Cricetulus griseus I79_001578 (Leucine-rich PPR motif-containing protein, mitochondrial)

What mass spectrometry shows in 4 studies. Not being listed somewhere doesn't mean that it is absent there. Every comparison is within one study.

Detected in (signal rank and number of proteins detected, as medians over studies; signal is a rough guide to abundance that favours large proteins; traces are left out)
* V79 cells; #120 of 2200 (1 study)
* CHO cells; #99 of 1100 (1 study)
* CHO-K1 cells; #380 of 910 (1 study)

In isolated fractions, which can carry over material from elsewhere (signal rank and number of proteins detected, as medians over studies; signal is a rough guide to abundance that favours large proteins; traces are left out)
* CHO cells, subcellular fractions pooled; #170 of 4600 (1 study)